# UDP-galactose transporter (gms1) in Schizosaccharomyces pombe [P87041]

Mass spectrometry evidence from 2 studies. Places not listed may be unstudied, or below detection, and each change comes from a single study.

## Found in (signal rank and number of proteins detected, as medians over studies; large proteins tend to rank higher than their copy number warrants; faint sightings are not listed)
- cultured cells	no. 1500 of 2400 (1 study)

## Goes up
- thiamine (3 h, slp1 repression) vs no thiamine (3 h) [fission yeast p41-nmt1:slp1 cells grown in EMM]: 1.6-fold (n=4)

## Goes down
- phosphate-free medium for 24 h vs before starvation [Schizosaccharomyces pombe whole-cell lysates]: 1.8-fold